SM 40:4;O3

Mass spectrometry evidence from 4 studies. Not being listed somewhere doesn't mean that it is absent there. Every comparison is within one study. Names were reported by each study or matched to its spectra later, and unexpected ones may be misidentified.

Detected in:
basal ganglia (Mus musculus)  2 studies
cerebellum (Mus musculus)  2 studies
cerebral cortex (Mus musculus)  2 studies
hippocampus (Mus musculus)  2 studies
hypothalamus (Mus musculus)  2 studies
medulla (Mus musculus)  2 studies
midbrain (Mus musculus)  2 studies
olfactory bulb (Mus musculus)  2 studies
pons (Mus musculus)  2 studies
thalamus (Mus musculus)  2 studies
small intestine (Mus musculus)  1 study
bone marrow-derived macrophages (Mus musculus)  1 study

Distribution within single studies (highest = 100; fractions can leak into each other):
Mus musculus: basal ganglia 100, thalamus 90, cerebral cortex 59, pons 51, down to cerebellum 11

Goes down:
LPS plus IFNγ vs untreated [bone marrow-derived macrophages from mice]: 3.6× (n=4)
Fads2 knockout vs wild type [small intestine of 8-10 week old male C57BL/6J mice]: 6.9× (n=3)

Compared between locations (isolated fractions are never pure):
cerebellum vs cerebral cortex [brain regions of 92-week-old wild-type C57BL/6N mice]: 4.9× lower (n=16)
olfactory bulb vs cerebral cortex [brain regions of 92-week-old wild-type C57BL/6N mice]: 5.8× lower (n=15)